Neurospora crassa NCU06659 (GTP-binding protein)

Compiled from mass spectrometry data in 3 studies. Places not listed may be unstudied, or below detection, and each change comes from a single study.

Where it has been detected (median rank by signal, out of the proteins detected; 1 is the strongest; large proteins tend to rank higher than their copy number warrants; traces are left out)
• conidia — no. 1300 of 3600 (1 study)
• mycelium — no. 1500 of 3600 (1 study)
• cultured cells — no. 1600 of 3200 (2 studies, 1400 to 1800)